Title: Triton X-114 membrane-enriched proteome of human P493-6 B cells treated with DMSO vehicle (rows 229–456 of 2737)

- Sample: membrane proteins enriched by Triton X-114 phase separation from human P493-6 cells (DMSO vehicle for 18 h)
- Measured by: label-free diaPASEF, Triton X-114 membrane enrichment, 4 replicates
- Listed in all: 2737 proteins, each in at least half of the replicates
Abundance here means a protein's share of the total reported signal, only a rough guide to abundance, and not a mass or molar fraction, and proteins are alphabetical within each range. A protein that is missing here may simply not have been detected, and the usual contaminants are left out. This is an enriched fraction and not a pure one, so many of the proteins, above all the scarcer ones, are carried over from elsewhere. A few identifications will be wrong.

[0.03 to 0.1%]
AARS1 (Alanine--tRNA ligase, cytoplasmic); ACADVL (Very long-chain specific acyl-CoA dehydrogenase, mitochondrial); ACSL1 (Long-chain-fatty-acid--CoA ligase 1); ALG9 (Alpha-1,2-mannosyltransferase ALG9); ALOX5 (Polyunsaturated fatty acid 5-lipoxygenase); ARFGAP1 (ADP-ribosylation factor GTPase-activating protein 1); ARMC1 (Armadillo repeat-containing protein 1); ATL3 (Atlastin-3); ATP1A2 (Sodium/potassium-transporting ATPase subunit alpha-2); ATP1B1 (Sodium/potassium-transporting ATPase subunit beta-1); ATP2A3 (Sarcoplasmic/endoplasmic reticulum calcium ATPase 3); ATP5PO (ATP synthase peripheral stalk subunit OSCP, mitochondrial); ATP6V1A (V-type proton ATPase catalytic subunit A); BAG6 (Large proline-rich protein BAG6); BAK1 (Bcl-2 homologous antagonist/killer); BASP1 (Brain acid soluble protein 1); BCL2L1 (Bcl-2-like protein 1); BCL2L13 (Bcl-2-like protein 13); CAND1 (Cullin-associated NEDD8-dissociated protein 1); CAPN1 (Calpain-1 catalytic subunit); CAPNS1 (Calpain small subunit 1); CCDC51 (Mitochondrial potassium channel); CCT8 (T-complex protein 1 subunit theta); CD58 (Lymphocyte function-associated antigen 3); CD63 (CD63 antigen); CD70 (CD70 antigen).
CD83 (CD83 antigen); CD84 (SLAM family member 5); CDC42 (Cell division control protein 42 homolog); CDK2 (Cyclin-dependent kinase 2); CELF2 (CUGBP Elav-like family member 2); CEND1 (Cell cycle exit and neuronal differentiation protein 1); CHMP6 (Charged multivesicular body protein 6); CLTC (Clathrin heavy chain 1); COA3 (Cytochrome c oxidase assembly factor 3 homolog, mitochondrial); COPB2 (Coatomer subunit beta'); COX20 (Cytochrome c oxidase assembly protein COX20, mitochondrial); COX5A (Cytochrome c oxidase subunit 5A, mitochondrial); COX6C (Cytochrome c oxidase subunit 6C); CPT2 (Carnitine O-palmitoyltransferase 2, mitochondrial); CYB5R1 (NADH-cytochrome b5 reductase 1); CYBB (NADPH oxidase 2); CYRIB (CYFIP-related Rac1 interactor B); DEGS1 (Sphingolipid delta(4)-desaturase DES1); DERL1 (Derlin-1); DHCR7 (7-dehydrocholesterol reductase); DHODH (Dihydroorotate dehydrogenase (quinone), mitochondrial); DNAJC19 (Mitochondrial import inner membrane translocase subunit TIM14); DTX3L (E3 ubiquitin-protein ligase DTX3L); EEF1A1/EEF1A1P5 (Elongation factor 1-alpha 1); EEF1G (Elongation factor 1-gamma); EIF3H (Eukaryotic translation initiation factor 3 subunit H).
EIF3K (Eukaryotic translation initiation factor 3 subunit K); EMC3 (ER membrane protein complex subunit 3); EMC4 (ER membrane protein complex subunit 4); EMC7 (Endoplasmic reticulum membrane protein complex subunit 7); EMC8 (ER membrane protein complex subunit 8); ENDOD1 (Endonuclease domain-containing 1 protein); ENPP4 (Bis(5'-adenosyl)-triphosphatase ENPP4); ERGIC1 (Endoplasmic reticulum-Golgi intermediate compartment protein 1); ERMP1 (Endoplasmic reticulum metallopeptidase 1); ETFA (Electron transfer flavoprotein subunit alpha, mitochondrial); FAM3C (Protein FAM3C); FCGR2A (Low affinity immunoglobulin gamma Fc region receptor II-a); FCGR2B (Low affinity immunoglobulin gamma Fc region receptor II-b); FCRLA (Fc receptor-like A); FDFT1 (Squalene synthase); FDPS (Farnesyl pyrophosphate synthase); FUT8 (Alpha-(1,6)-fucosyltransferase); GALNT7 (N-acetylgalactosaminyltransferase 7); GANAB (Neutral alpha-glucosidase AB); GET3 (ATPase GET3); GHDC (GH3 domain-containing protein); GOLGA7 (Golgin subfamily A member 7); GOLPH3 (Golgi phosphoprotein 3); GOLT1B (Vesicle transport protein GOT1B); GPD2 (Glycerol-3-phosphate dehydrogenase, mitochondrial); GSTK1 (Glutathione S-transferase kappa 1).
HCCS (Holocytochrome c-type synthase); HIKESHI (Protein Hikeshi); HNRNPM (Heterogeneous nuclear ribonucleoprotein M); HSD17B12 (Very-long-chain 3-oxoacyl-CoA reductase); HSPA8 (Heat shock cognate 71 kDa protein); HSPD1 (60 kDa heat shock protein, mitochondrial); IDH3A (Isocitrate dehydrogenase [NAD] subunit alpha, mitochondrial); IPO4 (Importin-4); IRAG2 (Inositol 1,4,5-triphosphate receptor associated 2); ITGA4 (Integrin alpha-4); ITGB2 (Integrin beta-2); ITPA (Inosine triphosphate pyrophosphatase); JAM3 (Junctional adhesion molecule C); LAMTOR1 (Ragulator complex protein LAMTOR1); LAMTOR3 (Ragulator complex protein LAMTOR3); LAP3 (Cytosol aminopeptidase); LBR (Delta(14)-sterol reductase LBR); LDAH (Lipid droplet-associated hydrolase); LGALS9 (Galectin-9); LMAN2L (VIP36-like protein); LMNB1 (Lamin-B1); LNPEP (Leucyl-cystinyl aminopeptidase); LNPK (Endoplasmic reticulum junction formation protein lunapark); LRPPRC (Leucine-rich PPR motif-containing protein, mitochondrial); MAVS (Mitochondrial antiviral-signaling protein); MPZL1 (Myelin protein zero-like protein 1).
MT-ATP8 (ATP synthase F(0) complex subunit 8); MT-ND4 (NADH-ubiquinone oxidoreductase chain 4); MT-ND5 (NADH-ubiquinone oxidoreductase chain 5); MTCH2 (Mitochondrial carrier homolog 2); MTDH (Protein LYRIC); MTOR (Serine/threonine-protein kinase mTOR); MTX1 (Metaxin-1); MTX2 (Metaxin-2); NCEH1 (Neutral cholesterol ester hydrolase 1); NCSTN (Nicastrin); NDUFA11 (NADH dehydrogenase [ubiquinone] 1 alpha subcomplex subunit 11); NDUFB1 (NADH dehydrogenase [ubiquinone] 1 beta subcomplex subunit 1); NDUFB9 (NADH dehydrogenase [ubiquinone] 1 beta subcomplex subunit 9); NDUFS8 (NADH dehydrogenase [ubiquinone] iron-sulfur protein 8, mitochondrial); NPTN (Neuroplastin); NRM (Nurim); NSDHL (Sterol-4-alpha-carboxylate 3-dehydrogenase, decarboxylating); NUDCD3 (NudC domain-containing protein 3); OCIAD1 (OCIA domain-containing protein 1); OCIAD2 (OCIA domain-containing protein 2); OSBPL8 (Oxysterol-binding protein-related protein 8); PARVG (Gamma-parvin); PCYOX1L (Prenylcysteine oxidase 1-like); PDHA1 (Pyruvate dehydrogenase E1 component subunit alpha, somatic form, mitochondrial); PDHB (Pyruvate dehydrogenase E1 component subunit beta, mitochondrial); PFN1 (Profilin-1).
PGK1 (Phosphoglycerate kinase 1); POLE3 (DNA polymerase epsilon subunit 3); PPID (Peptidyl-prolyl cis-trans isomerase D); PRDX1 (Peroxiredoxin-1); PREB (Guanine nucleotide-exchange factor SEC12); PRKDC (DNA-dependent protein kinase catalytic subunit); PRRC1 (Protein PRRC1); PRXL2A (Peroxiredoxin-like 2A); PSMD1 (26S proteasome non-ATPase regulatory subunit 1); PSMD12 (26S proteasome non-ATPase regulatory subunit 12); PSMD13 (26S proteasome non-ATPase regulatory subunit 13); PSMD14 (26S proteasome non-ATPase regulatory subunit 14); PSMD6 (26S proteasome non-ATPase regulatory subunit 6); PSMD7 (26S proteasome non-ATPase regulatory subunit 7); PSME1 (Proteasome activator complex subunit 1); PTRH2 (Peptidyl-tRNA hydrolase 2, mitochondrial); RAB1B (Ras-related protein Rab-1B); RAB24 (Ras-related protein Rab-24); RAB4A (Ras-related protein Rab-4A); RAB9A (Ras-related protein Rab-9A); RACK1 (Small ribosomal subunit protein RACK1); RALB (Ras-related protein Ral-B); RAP2A/RAP2B/RAP2C (Ras-related protein Rap-2a); RAP2B (Ras-related protein Rap-2b); RAVER1 (Ribonucleoprotein PTB-binding 1); RBBP4/RBBP7 (Histone-binding protein RBBP4).
RER1 (Protein RER1); RETREG3 (Reticulophagy regulator 3); RFT1 (Man(5)GlcNAc(2)-PP-dolichol translocation protein RFT1); RPN2 (Dolichyl-diphosphooligosaccharide--protein glycosyltransferase subunit 2); RPS10 (Small ribosomal subunit protein eS10); RPS16 (Small ribosomal subunit protein uS9); RPS18 (Small ribosomal subunit protein uS13); RPS3 (Small ribosomal subunit protein uS3); RTN4 (Reticulon-4); S100A11 (Protein S100-A11); SACM1L (Phosphatidylinositol-3-phosphatase SAC1); SCAMP1 (Secretory carrier-associated membrane protein 1); SCAMP2 (Secretory carrier-associated membrane protein 2); SCAMP3 (Secretory carrier-associated membrane protein 3); SCAMP4 (Secretory carrier-associated membrane protein 4); SCARB2 (Lysosome membrane protein 2); SCPEP1 (Retinoid-inducible serine carboxypeptidase); SDHC (Succinate dehydrogenase cytochrome b560 subunit, mitochondrial); SEC61A1 (Protein transport protein Sec61 subunit alpha isoform 1); SELENOI (Ethanolaminephosphotransferase 1); SFT2D3 (Vesicle transport protein SFT2C); SFXN1 (Sideroflexin-1); SGTA (Small glutamine-rich tetratricopeptide repeat-containing protein alpha); SGTB (Small glutamine-rich tetratricopeptide repeat-containing protein beta); SH3GLB1 (Endophilin-B1); SH3GLB2 (Endophilin-B2).
SLAMF1 (Signaling lymphocytic activation molecule); SLC15A3 (Solute carrier family 15 member 3); SLC2A1 (Solute carrier family 2, facilitated glucose transporter member 1); SLC43A3 (Equilibrative nucleobase transporter 1); SLC44A2 (Choline transporter-like protein 2); SLC7A5 (Large neutral amino acids transporter small subunit 1); SMIM12 (Small integral membrane protein 12); SORT1 (Sortilin); SPG21 (Maspardin); SRC (Proto-oncogene tyrosine-protein kinase Src); SRPRB (Signal recognition particle receptor subunit beta); STS (Steryl-sulfatase); STT3A (Dolichyl-diphosphooligosaccharide--protein glycosyltransferase subunit STT3A); STX12 (Syntaxin-12); STX4 (Syntaxin-4); STXBP3 (Syntaxin-binding protein 3); TARDBP (TAR DNA-binding protein 43); TEX264 (Testis-expressed protein 264); TM9SF2 (Transmembrane 9 superfamily member 2); TMBIM1 (Protein lifeguard 3); TMCO1 (Calcium load-activated calcium channel); TMED2 (Transmembrane emp24 domain-containing protein 2); TMED4 (Transmembrane emp24 domain-containing protein 4); TMED7 (Transmembrane emp24 domain-containing protein 7); TMEM128 (Transmembrane protein 128); TMEM230 (Transmembrane protein 230).
TMEM35B (Transmembrane protein 35B); TMT1A (Thiol S-methyltransferase TMT1A); TMUB1 (Transmembrane and ubiquitin-like domain-containing protein 1); TMX2 (Thioredoxin-related transmembrane protein 2); TNPO3 (Transportin-3); TOR1AIP1 (Torsin-1A-interacting protein 1); TP53I11 (Tumor protein p53-inducible protein 11); TPP1 (Tripeptidyl-peptidase 1); TTC1 (Tetratricopeptide repeat protein 1); TUBB2A/TUBB2B (Tubulin beta-2A chain); UQCRQ (Cytochrome b-c1 complex subunit 8); VAMP7 (Vesicle-associated membrane protein 7); VPS25 (Vacuolar protein-sorting-associated protein 25); WDR1 (WD repeat-containing protein 1); XPO5 (Exportin-5); XPO7 (Exportin-7); YARS1 (Tyrosine--tRNA ligase, cytoplasmic); YIPF3 (Protein YIPF3); YKT6 (Synaptobrevin homolog YKT6); ZMPSTE24 (CAAX prenyl protease 1 homolog).